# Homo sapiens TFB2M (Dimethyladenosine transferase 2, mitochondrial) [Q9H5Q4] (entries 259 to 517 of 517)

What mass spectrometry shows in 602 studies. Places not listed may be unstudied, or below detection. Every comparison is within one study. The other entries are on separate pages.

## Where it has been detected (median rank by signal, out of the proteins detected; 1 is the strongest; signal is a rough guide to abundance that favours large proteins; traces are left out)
  colorectal cancer organoids | no. 3300 of 6300 (2 studies, 2700 to 3900)
  143B cells | no. 2800 of 4500 (1 study)
  GAMG cells | no. 3600 of 7400 (1 study)
  CaOV3 cells | no. 3000 of 5000 (1 study)
  T cells | no. 2800 of 4400 (1 study)
  KURAMOCHI cells | no. 3000 of 5100 (1 study)
  KCNR cells | no. 3900 of 8700 (1 study)
  HFFF2 cells (Homo sapiens with Human betaherpesvirus 5) | no. 3500 of 6800 (1 study)
  transplanted colon organoids | no. 2900 of 4700 (1 study)
  hTERT RPE-1 cells | no. 3700 of 7800 (2 studies, 2500 to 4900)
  RPMI-8226 cells | no. 3300 of 6200 (2 studies, 3200 to 3400)
  HEK293 Flp-In cells | no. 3900 of 8400 (1 study)
  AGS cells | no. 3400 of 6500 (2 studies, 3300 to 3500)
  MDA-MB-415 cells | no. 2700 of 4000 (1 study)
  EOL-1 cells | no. 3300 of 5900 (1 study)
  valve interstitial cells | no. 3700 of 7600 (1 study)
  IGROV1 cells | no. 3100 of 5200 (1 study)
  MV4-11 cells | no. 3600 of 7000 (4 studies, 3300 to 4000)
  OKF6/TERT1 cells | no. 2800 of 4100 (1 study)
  hESC-derived organoids | no. 3700 of 7200 (1 study)
  renal proximal tubular epithelial cells | no. 3800 of 7500 (1 study)
  iPSC-derived cardiomyocytes | no. 4600 of 11000 (1 study)
  colon organoids | no. 3800 of 7500 (1 study)
  HUVEC | no. 3800 of 7500 (4 studies, 2600 to 5600)
  H4 cells | no. 3100 of 5100 (1 study)
  iPSC-derived astrocytes | no. 3600 of 6800 (3 studies, 1400 to 4800)
  kidney tubulointerstitium | no. 3600 of 6800 (1 study)
  T2 cells | no. 3000 of 4700 (1 study)
  NCI-H929 cells | no. 4100 of 8500 (1 study)
  myocardium | no. 3400 of 6000 (1 study)
  exocrine pancreas | no. 3600 of 6700 (1 study)
  OE33 cells | no. 3300 of 5500 (1 study)
  PL-21 cells | no. 3400 of 5700 (1 study)
  NCI-H2030 cells | no. 3300 of 5600 (2 studies, 3200 to 3400)
  neural progenitor cells | no. 3800 of 7500 (2 studies, 3500 to 4200)
  Mast97 cells | no. 4200 of 8700 (1 study)
  NALM-6 cells | no. 4000 of 8100 (1 study)
  Kasumi-1 cells | no. 3200 of 5200 (2 studies, 3000 to 3400)
  KMS-34 cells | no. 3000 of 4700 (1 study)
  renal proximal tubular epithelial cells (Homo sapiens with BK polyomavirus) | no. 3900 of 7500 (1 study)
  pancreatic islets | no. 3700 of 6900 (1 study)
  KG-1a cells | no. 3500 of 6000 (1 study)
  liver | no. 3200 of 5100 (9 studies, middle half 2900 to 3400)
  mammary xenograft tumor (Homo sapiens with Mus musculus) | no. 4100 of 8300 (1 study)
  urothelial cells | no. 3900 of 7500 (1 study)
  OPM-2 cells | no. 4100 of 8100 (1 study)
  JJN-3 cells | no. 4200 of 8400 (1 study)
  cholangiocytes | no. 3900 of 7500 (1 study)
  urothelial cells (Homo sapiens with BK polyomavirus) | no. 4000 of 7500 (1 study)
  AC16 cells (Homo sapiens with Severe acute respiratory syndrome coronavirus 2) | no. 3000 of 4400 (1 study)
  peripheral blood leukemia cells | no. 3500 of 5700 (2 studies, 3000 to 4000)
  MAST109 cells | no. 4300 of 8700 (1 study)
  ovarian tumor | no. 4200 of 8100 (2 studies, 4100 to 4200)
  SK-MEL-239 cells | no. 3200 of 4700 (1 study)
  left ventricle | no. 3800 of 6700 (2 studies, 3700 to 3900)
  induced hepatocytes | no. 3600 of 5900 (1 study)
  HFFF-TERT fibroblasts (Homo sapiens with Vaccinia virus) | no. 3600 of 5800 (1 study)
  PNT1A cells | no. 3400 of 5300 (1 study)
  HFF-1 cells (Homo sapiens with Human betaherpesvirus 5) | no. 3400 of 5100 (1 study)
  MOLT-4 cells | no. 3400 of 5000 (1 study)
  interventricular septum | no. 3500 of 5400 (1 study)
  liver sinusoidal endothelial cells | no. 4000 of 6800 (1 study)
  pericytes | no. 3900 of 6500 (1 study)
  NCI-H1568 cells | no. 4100 of 7200 (1 study)
  VCaP cells | no. 4100 of 7100 (1 study)
  hepatic stellate cells | no. 3900 of 6400 (1 study)
  BJ-5ta cells | no. 4000 of 6400 (1 study)
  Flp-In 293 cells | no. 4400 of 7700 (1 study)
  mesenchymal stem cells | no. 4100 of 6900 (2 studies, 4100 to 4200)
  ML-2 cells | no. 3800 of 5800 (1 study)
  Merkel cell carcinoma xenograft tumor (Homo sapiens with Mus musculus) | no. 5200 of 11000 (1 study)
  TEX cells | no. 4100 of 6800 (1 study)
  pericytes (Homo sapiens with Human immunodeficiency virus 1 with Severe acute respiratory syndrome coronavirus 2) | no. 4100 of 6500 (1 study)
  HFFF-TERT fibroblasts (Homo sapiens with human cytomegalovirus) | no. 3900 of 5800 (1 study)
  pericytes (Homo sapiens with Severe acute respiratory syndrome coronavirus 2) | no. 4100 of 6500 (1 study)
  HFFF-TERT fibroblasts | no. 3900 of 5700 (1 study)
  COR-L24 cells | no. 4700 of 8500 (1 study)
  leukemic stem/progenitor cells | no. 4600 of 7800 (1 study)
  skin tumor | no. 4200 of 6500 (1 study)
  neural stem cells | no. 4800 of 8400 (2 studies, 4000 to 5600)
  brain endothelial cells | no. 4900 of 8500 (1 study)
  jejunal enteroids | no. 4300 of 6700 (1 study)
  293T cells | no. 4600 of 7600 (1 study)
  LP-1 cells | no. 4800 of 8100 (1 study)
  retinal pigment epithelium | no. 4500 of 7100 (1 study)
  LM2 cells | no. 4600 of 7400 (1 study)
  mesangial cells | no. 4400 of 6800 (1 study)
  MRC-5 cells (Homo sapiens with Simian adenovirus Y25 with Severe acute respiratory syndrome coronavirus 2) | no. 4100 of 5900 (1 study)
  aortic endothelial cells | no. 5000 of 8600 (1 study)
  293T cells (Homo sapiens with Severe acute respiratory syndrome coronavirus 2) | no. 4700 of 7600 (1 study)
  colon goblet cells | no. 4400 of 6800 (1 study)
  lung tumor | no. 4500 of 6800 (2 studies, 4200 to 4800)
  LPS141 cells | no. 4500 of 6600 (1 study)
  CD34+ hematopoietic stem/progenitor cells | no. 4600 of 7000 (1 study)
  SEM cells | no. 5000 of 8100 (1 study)
  colorectal tumor | no. 5000 of 8000 (2 studies, 4300 to 5700)
  head and neck squamous cell carcinoma tumor | no. 5400 of 9200 (1 study)
  endothelial colony forming cells | no. 5100 of 8300 (1 study)
  kidney endothelial cells | no. 5200 of 8500 (1 study)
  lung endothelial cells | no. 5200 of 8500 (1 study)
  TIG-3 cells | no. 4700 of 6700 (1 study)
  ARPE-19 cells | no. 5200 of 8300 (1 study)
  pancreatic tumor | no. 5000 of 7600 (1 study)
  mobilized peripheral blood CD34+ cells | no. 5200 of 8300 (1 study)
  skin organoid epidermis | no. 4800 of 7100 (1 study)
  blood outgrowth endothelial cells | no. 5300 of 8300 (1 study)
  foreskin fibroblasts | no. 4900 of 7200 (1 study)
  placenta barrier model | no. 4900 of 7000 (1 study)
  iPSC-derived dopaminergic neurons | no. 5600 of 8800 (1 study)
  liver endothelial cells | no. 5500 of 8400 (1 study)
  iPSC-derived neurons | no. 5400 of 8100 (3 studies, 2600 to 5400)
  cardiac endothelial cells | no. 5600 of 8400 (1 study)

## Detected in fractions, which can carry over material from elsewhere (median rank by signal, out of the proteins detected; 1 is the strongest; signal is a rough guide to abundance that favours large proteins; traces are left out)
  SHEP21N cells, membranes | no. 250 of 3200 (1 study)
  SH-SY5Y cells, mitochondria | no. 280 of 3000 (1 study)
  MIA PaCa-2 cells, cell surface | no. 240 of 1300 (1 study)
  K562 cells, mitochondria | no. 400 of 3100 (1 study)
  K562 cells, mitochondria soluble fraction | no. 360 of 2200 (1 study)
  PC-3 cells, membranes | no. 710 of 4600 (1 study)
  HEK293T cells, mitochondria | no. 560 of 2700 (1 study)
  HAP1 cells, mitochondria | no. 800 of 2700 (1 study)
  HEK293 cells, mitochondria | no. 1300 of 5600 (2 studies, 790 to 1800)
  K562 cells, NP-40-soluble fraction | no. 1300 of 5400 (1 study)
  fibroblasts, organelles | no. 1800 of 6700 (1 study)

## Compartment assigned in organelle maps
  mitochondrion | U2OS cells, NCI-H1975 cells, NCI-H2009 cells, Flp-In 293 cells, MRC-5 cells, fibroblasts, HFFF2 cells, liver, HEK293 cells, SGBS adipocytes, THP-1 cells, iNeurons, CFBE41o- cells, A549 cells

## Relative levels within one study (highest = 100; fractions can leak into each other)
  biliary tract cancer cell lines 100, autonomic ganglia cancer cell lines 78, prostate cancer cell lines 56, skin cancer cell lines 52, down to haematopoietic and lymphoid cancer cell lines 22
  HCC1569 cells 100, SK-BR-3 cells 85, HCC1954 cells 81, HCC1187 cells 77, down to MCF7 cells 46
  HCC2157 cells 100, HCC1599 cells 65, MDA-MB-468 cells 53, BT-549 cells 50, down to SUM185PE cells 33
  hepatocytes 100, hepatic stellate cells 20, Kupffer cells 13, liver sinusoidal endothelial cells 13
  induced pluripotent stem cells 100, embryoid bodies 66, foreskin fibroblasts 34
  embryonic stem cells 100, foreskin fibroblasts 86, embryoid bodies 57
  embryonic stem cells 100, foreskin fibroblasts 70, embryoid bodies 49
  SKM-1 cells 100, HL-60 cells 88, OCI-AML2 cells 79, OCI-AML3 cells 72, down to MOLM-13 cells 20
  SH-4 cells 100, A375 cells 99, SK-MEL-3 cells 70, SK-MEL-1 cells 51, down to RPMI-7951 cells 34
  KYSE-270 cells 100, TT cells 66, SU.86.86 cells 64, COR-L24 cells 15
  SK-N-AS cells 100, HEK293T cells 31, CAL-33 cells 30, Jurkat cells 21
  HCT116 cells 100, U2OS cells 79, HEK293T cells 67, RPE1 cells 57
  HuH-1 cells 100, PLC/PRF/5 cells 88, PH5CH hepatocytes 81, Hep3B cells 66, down to SNU-387 cells 37
  SK-MEL-2 cells 100, SK-MEL-147 cells 91, K562 cells 66, BLM cells 61, down to LPS141 cells 28
  MIA PaCa-2 cells 100, Panc 10.05 cells 84, PANC-1 cells 66, AsPC-1 cells 62, down to HPAC cells 40
  A549 cells 100, HepG2 cells 86, LNCaP cells 57, K562 cells 53, down to Jurkat cells 5
  HuH-1 cells 100, PH5CH-LTm cells 95, PH5CM-LTb1 cells 95, PLC/PRF/5 cells 88, down to SNU-387 cells 36
  OVSAHO cells 100, ES-2 cells 66, CaOV3 cells 39, JHOC-5 cells 38, down to A2780 cells 30
  K562 cells 100, NOMO-1 cells 62, MOLM-16 cells 33
  fractions of MDA-MB-231 cells: motile vesicles 100, blebbisomes 48, large extracellular vesicles 16, small extracellular vesicles 8

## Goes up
  22Rv1 prostate cancer cells vs benign RWPE-1 cells, both in MEM — human 22Rv1 prostate cancer cells vs human RWPE-1 benign prostate epithelial cells — 2.5x (n=3)
  adrenocortical tumour vs normal adrenal tissue — adrenal gland tissue from children — 1.7x (n=32)
  EBV infection (2 days) vs uninfected — primary B cells isolated from human peripheral blood and cultured — 3.4x (n=3)
  EBV infection (4 days) vs uninfected — primary B cells isolated from human peripheral blood and cultured — 3.1x (n=3)
  EBV infection (7 days) vs uninfected — primary B cells isolated from human peripheral blood and cultured — 2.3x (n=3)
  EBV infection (14 days) vs uninfected — primary B cells isolated from human peripheral blood and cultured — 1.9x (n=3)
  EBV infection (28 days) vs uninfected — primary B cells isolated from human peripheral blood and cultured — 2x (n=3)
  colorectal cancer tumor vs adjacent normal tissue — colon tissue from colorectal cancer patients — 2x (n=45)
  rosiglitazone vs solvent control — adipocytes differentiated in culture from stromal vascular fraction cells of human subcutaneous adipose tissue — 4.3x (n=7)
  invasive carcinoma vs FOXJ1-negative epithelium — laser-microdissected epithelial cells from human fallopian tube lesions and high-grade serous carcinoma — 1.8x (n=6)
  HCMV infection (72 h) vs mock, in wild-type cells — human HFF-1 foreskin fibroblasts — 1.8x (n=4)
  narciclasine (24 h) vs DMSO — human HMC3 microglial cells — 1.8x (n=3)
  Torin2 (24 h) vs DMSO — human HMC3 microglial cells — 1.8x (n=3)
  CD44 siRNA knockdown vs control — human Hs578T breast cancer cells — 1.3x (n=3)
  iPSC 201B7 vs parental dermal fibroblasts — human induced pluripotent stem cells 201B7 vs human dermal fibroblasts HDF1388 in culture — 2.3x (n=3)
  day 13 of differentiation vs day 0 iPSCs — human Ff-I01 iPSCs differentiated into hepatocyte-like cells in 2D culture — 1.9x (n=3)
  day 17 of differentiation vs day 0 iPSCs — human Ff-I01 iPSCs differentiated into hepatocyte-like cells in 2D culture — 2.3x (n=2)
  day 21 of differentiation vs day 0 iPSCs — human Ff-I01 iPSCs differentiated into hepatocyte-like cells in 2D culture — 1.7x (n=3)
  chronic BRAF-inhibitor resistant vs parental, both DMSO-treated — human K029A melanoma cells — 2x (n=3)
  imatinib-resistant ImR vs parental K562, both drug-free — human K562 chronic myeloid leukemia cells and their imatinib-resistant derivative ImR — 2.6x (n=4)
  hepatocellular carcinoma tumor vs adjacent non-tumor tissue — liver tissue from patients with hepatocellular carcinoma — 2.2x (n=124)
  hepatocellular carcinoma tumor vs adjacent non-tumorous liver — immune cell-depleted cell pellets (tumor, hepatocyte and stromal cells) from liver tissue of patients with hepatocellular carcinoma — 1.9x (n=29)
  apalutamide-resistant vs parental — human LNCaP prostate cancer cells grown as 3D organoids in matrix — quantified only in Apalutamide-resistant 3D (n=4)
  LNCaP prostate cancer cells vs benign RWPE-1 cells, both in MEM — human LNCaP prostate cancer cells vs human RWPE-1 benign prostate epithelial cells — 2.2x (n=3)
  stimulation (anti-CD3/CD28, IL-12, IL-18, 18 h) vs IL-2 only — IL-2 expanded human MAIT cells isolated from blood and cultured — 2.3x (n=4)
  tamoxifen-resistant (TAMR) vs parental, both serum-starved and unstimulated — human MCF7 breast cancer cells — 1.8x (n=3)
  tamoxifen-resistant (TAMR) cells with 4-hydroxytamoxifen vs parental cells in normal medium — human MCF7 breast cancer cells — 1.6x (n=3)
  radioresistant OE33R vs parental radiosensitive OE33P — human OE33 oesophageal adenocarcinoma cells — 1.6x (n=4)
  long-term zinc treatment vs untreated — human PC-3 prostate cancer cells — 1.5x (n=3)
  12 h after enzymatic dissociation vs undissociated monolayer — human induced pluripotent stem cell-derived retinal pigment epithelium monolayers — 1.8x (n=3)
  48 h after enzymatic dissociation vs undissociated monolayer — human induced pluripotent stem cell-derived retinal pigment epithelium monolayers — 1.8x (n=3)
  rosiglitazone vs DMSO (8 days) — in vitro differentiated human SGBS adipocytes — 1.8x (n=3)
  10 µM TBBPS vs DMSO (8 days) — in vitro differentiated human SGBS adipocytes — 1.5x (n=4)
  VZV infection (30 h) vs uninfected — human SK-N-BE2 neuroblastoma cells — 1.6x (n=4)
  32 °C vs 37 °C in non-silencing control cells — human U-2 OS osteosarcoma cells — 1.5x (n=4)
  32 °C vs 37 °C in CPSF6 knockdown cells — human U-2 OS osteosarcoma cells — 2.2x (n=4)
  TBXT-inhibiting DARPin D4 vs control DARPin E3_5, both with non-targeting sgRNA — human UM-Chor1 chordoma cells expressing Cas9 — 3x (n=3)
  TBXT-inhibiting DARPin D4 vs control DARPin E3_5, both with IGFBP3 knockout — human UM-Chor1 chordoma cells expressing Cas9 — 2x (n=3)

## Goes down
  cortical organoids (IDMA medium) vs undifferentiated iPSCs — 10-week cortical organoids differentiated from human induced pluripotent stem cells vs human induced pluripotent stem cells (UCLiOO017-A-1 line) — quantified only in iPSC (n=3)
  14 days of differentiation (PBS) vs undifferentiated — human neural stem cells differentiated in culture for 14 days vs human neural stem cells in culture — 1.8x (n=3)
  GC7 vs untreated — human DU145 prostate cancer cells — 2x (n=3)
  embryoid bodies vs iPSCs — embryoid bodies differentiated from human hi12 iPSCs vs human hi12 induced pluripotent stem cells — 1.5x (n=3)
  embryoid body differentiation vs undifferentiated stem cells — embryoid bodies differentiated from human H9 embryonic stem cells vs human H9 embryonic stem cells — 1.8x (n=3)
  embryoid body differentiation vs undifferentiated stem cells — embryoid bodies differentiated from human HS980 embryonic stem cells vs human HS980 embryonic stem cells — 2x (n=3)
  chronic heat stress 39 °C for 4 days vs 37 °C, Hsp90α knockout — human HEK293T cells — 2.1x (n=3)
  chronic heat stress 39 °C for 1 day vs 37 °C, Hsp90β knockout — human HEK293T cells — 1.7x (n=3)
  chronic heat stress 39 °C for 4 days vs 37 °C, Hsp90β knockout — human HEK293T cells — 2.3x (n=3)
  14 days on 3D PDMS scaffolds vs day 0 — CD34-positive hematopoietic stem cells from mobilized peripheral blood of healthy donors, expanded in vitro — 1.6x (n=4)
  Zika virus infection vs mock, in empty-vector control cells — human Huh7.5 hepatoma cells transduced with lentivirus — 2.2x (n=4)
  induced hepatocytes vs iPSCs, both control — induced hepatocytes differentiated from human iPSCs in culture vs human induced pluripotent stem cells — 2.2x (n=5)
  Ngn2-induced neurons (18 days) vs hiPSCs — human hiPSC-derived Ngn2-induced neurons vs human hiPSCs — 6.3x (n=2)
  day 2 vs day 0 of neuronal differentiation — H9 human embryonic stem cells differentiating into induced neurons by NGN2 induction — 1.4x (n=2)
  day 4 vs day 0 of neuronal differentiation — H9 human embryonic stem cells differentiating into induced neurons by NGN2 induction — 1.5x (n=2)
  day 6 vs day 0 of neuronal differentiation — H9 human embryonic stem cells differentiating into induced neurons by NGN2 induction — 2x (n=2)
  day 8 vs day 0 of neuronal differentiation — H9 human embryonic stem cells differentiating into induced neurons by NGN2 induction — 2.4x (n=2); this study has 2 more such comparisons
  day 7 of neuronal induction vs undifferentiated iPSCs — human iPSC-derived cells carrying doxycycline-inducible NGN2, cultured feeder-free — 3.3x (n=3)
  day 14 of neuronal induction vs undifferentiated iPSCs — human iPSC-derived cells carrying doxycycline-inducible NGN2, cultured feeder-free — 3.3x (n=3)
  day 17 of differentiation vs day 0 — human induced pluripotent stem cells differentiated into keratinocytes in culture — 3.9x (n=5)
  day 3 of neuronal differentiation vs undifferentiated iPSCs — human KOLF2.1J iPSCs differentiated into neurons in culture — 1.6x (n=5)
  day 7 of neuronal differentiation vs undifferentiated iPSCs — human KOLF2.1J iPSCs differentiated into neurons in culture — 3.1x (n=5)
  day 10 of neuronal differentiation vs undifferentiated iPSCs — human KOLF2.1J iPSCs differentiated into neurons in culture — 3.4x (n=5)
  day 14 of neuronal differentiation vs undifferentiated iPSCs — human KOLF2.1J iPSCs differentiated into neurons in culture — 3.6x (n=5); this study has 2 more such comparisons
  MYLIP knockdown vs non-targeting control — lysosomes isolated by Lyso-IP from human K562 CRISPRi cells (total lysosomal extract) — 1.5x (n=3)
  ATP6V1E1 knockdown vs non-targeting control — lysosomes isolated by Lyso-IP from human K562 CRISPRi cells (total lysosomal extract) — 1.7x (n=3)
  day 15 of differentiation vs day 0, wild type — human LUHMES cells differentiated towards neurons in culture — 5.4x (n=3)
  TGF-β1 (10 days) vs untreated — human MCF10A cells — 1.5x (n=2)
  STARD7 shRNA knockdown vs control shRNA — human MCF7 breast cancer cells — 1.5x (n=3)
  long-term estrogen-deprived (LTED) vs parental, both serum-starved and unstimulated — human MCF7 breast cancer cells — 2.3x (n=3)
  long-term estrogen-deprived (LTED) cells in their own estrogen-free medium vs parental cells in normal medium — human MCF7 breast cancer cells — 2.7x (n=3)
  long-term estrogen deprivation vs parental regular medium — human MCF7 breast cancer cells — 2.4x (n=3)
  palbociclib (7 days) vs DMSO, in serum-containing medium — human MDA-MB-231 breast cancer cells — 1.7x (n=2)
  palbociclib (7 days) vs DMSO, serum-free medium for the last 24 h — human MDA-MB-231 breast cancer cells — 1.4x (n=3)
  100 nM crenolanib vs DMSO control — human MOLM-14 acute myeloid leukemia cells — 1.4x (n=3)
  IFN-γ (48 h) vs no IFN-γ, both with negative control siRNA — human NCI-H1944 lung adenocarcinoma cells — 1.4x (n=3)
  IFN-γ (48 h) vs no IFN-γ, both with PTP4A1 siRNA — human NCI-H1944 lung adenocarcinoma cells — 1.3x (n=3)
  compound T (48 h) vs DMSO — human PC3 cells — 1.6x (n=3)
  PDIA1 knockdown vs scrambled control — human prostate cancer cells — 2x (n=5)
  day 3 vs day 0 of neuronal induction, 2D culture — human ReNcell neural stem cells differentiated into neurons — 2.8x (n=2)
  day 8 vs day 0 of neuronal induction, 2D culture — human ReNcell neural stem cells differentiated into neurons — 3.1x (n=2)
  day 18 vs day 0 of neuronal induction, 2D culture — human ReNcell neural stem cells differentiated into neurons — 2.9x (n=2)
  day 3 vs day 0 of neuronal induction, 3D culture — human ReNcell neural stem cells differentiated into neurons — 1.9x (n=2)
  day 8 vs day 0 of neuronal induction, 3D culture — human ReNcell neural stem cells differentiated into neurons — 1.8x (n=2)
  palbociclib 6 days vs 2 days — human RPE1 cells arrested in G1 with palbociclib — 1.4x (n=3)
  CTCF degradation by IAA (48 h) vs untreated — human SEM B-cell acute lymphoblastic leukemia cells carrying an auxin-inducible degron on CTCF — 1.3x (n=3)
  differentiated vs undifferentiated, wild type — human SH-SY5Y neuroblastoma cells — 2x (n=3)
  3D culture vs 2D culture — human SK-HEP-1 hepatocellular carcinoma cells — 2.3x (n=4)
  500 nM decitabine vs untreated — human SKOV3-IP1 ovarian cancer cells — 1.8x (n=3)
  MZ1-resistant vs parental — human SUM159 breast cancer cells — 2.2x (n=4)
  SW620 vs SW480 cells — human SW620 colorectal adenocarcinoma cells vs human SW480 colorectal adenocarcinoma cells — 1.5x (n=3)
  40 nM bis-HTE-dd-cGAMP for 18 h vs untreated — human THP-1 monocytic cells — 1.6x (n=4)
  1 mM glyoxal (48 h) vs untreated — primary human umbilical vein endothelial cells (HUVEC) — 1.8x (n=4)
  1 nM R1881 for 28 h vs DMSO — human VCaP prostate cancer cells after 2 days in hormone-deprived medium — 1.5x (n=3)
  aging vs control — human WI-38 fibroblast cells — 2x

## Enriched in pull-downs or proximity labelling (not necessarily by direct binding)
  3xFLAG-AMBRA1 pull-down vs 3xFLAG alone — anti-FLAG pull-downs from human CHLA-06 atypical teratoid rhabdoid tumor cells — 3.1x (n=5)
  3xFLAG-AMBRA1 pull-down vs 3xFLAG alone, both with pevonedistat — anti-FLAG pull-downs from human CHLA-266 atypical teratoid rhabdoid tumor cells — 2.6x (n=5)
  MTS-APEX2 labelling pull-down vs negative control — streptavidin pull-downs of biotin-labelled proteins from human HEK293 cells expressing mitochondrial matrix-targeted APEX2 — quantified only in MTS-APEX2 (n=3)
  RAB5C-SAMM50 split-TurboID vs SAMM50 C-terminal half alone, both with Twinkle K319E expression — streptavidin pull-downs of biotinylated proteins from human HEK293 cells expressing split-TurboID constructs — quantified only in RAB5C-SAMM50 split (n=4)
  MEK1-TurboID vs GFP-TurboID control, both with doxycycline and biotin — streptavidin pull-downs from human HEK293 T-REx cells with doxycycline-inducible V5-TurboID fusions — quantified only in MEK1 WT (n=3)
  anti-SSBP1 antibody vs control IgG — antibody-guided proximity-labeling pull-downs from human HEK293T cells — quantified only in SSBP1 antibody (n=3)
  FAM134B BiCAP pull-down vs control vector pull-down — anti-GFP BiCAP pull-downs from human HEK293T cells co-expressing V1 and V2 constructs — 2.1x (n=3)
  SFB-FAM134B pull-down vs SFB-empty pull-down, both with non-targeting siRNA — pull-downs of SFB-tagged proteins from human HEK293T cells — 2.6x (n=3)
  with hydroxylamine vs without hydroxylamine — acyl-biotin exchange pull-downs from human HEK293T cells — 13x (n=2)
  RPL28-9xFLAG pull-down vs parental HEK293T pull-down — anti-FLAG pull-downs from human HEK293T cells — quantified only in RPL28 bait (n=4)
  FOXA1-BioID vs GFP-BioID — streptavidin pull-downs of BioID fusions from human LNCaP cells — 2.1x (n=3)
  poly(I:C) vs poly(C) — nucleic acid affinity pull-downs from lysates of human THP-1 cells — 3.2x (n=4)

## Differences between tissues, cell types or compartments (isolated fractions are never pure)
  membrane/organelle fraction vs cytosol, resting cells — Homo sapiens CD4+ T cells — 3x higher (n=3)
  fibroblasts vs iPSCs — Homo sapiens — 3x lower (n=3)
  foreskin fibroblasts vs HS980 embryonic stem cells — Homo sapiens — 1.4x lower (n=3)
  hepatic stellate cells vs hepatocytes — Homo sapiens — 4.8x lower (n=3)
  HLE cells vs PH5CH hepatocytes — Homo sapiens — 2x lower (n=3)
  KURAMOCHI vs OVSAHO cells — Homo sapiens — 2.6x lower (n=6)
  liver sinusoidal endothelial cells vs hepatocytes — Homo sapiens — 6.8x lower (n=3)
  MoVes vs small EVs — extracellular vesicles from human MDA-MB-231 breast cancer cells — 12x higher (n=3)
  type II vs type I fibers, before training — Homo sapiens skeletal muscle — 1.5x lower (n=12)

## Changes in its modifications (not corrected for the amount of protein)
  K386 acetylation (Q9H5Q4): HDAC2 knockout with catalytically inactive HDAC2 vs wild type — human HAP1 cells — 2.1x lower (n=3)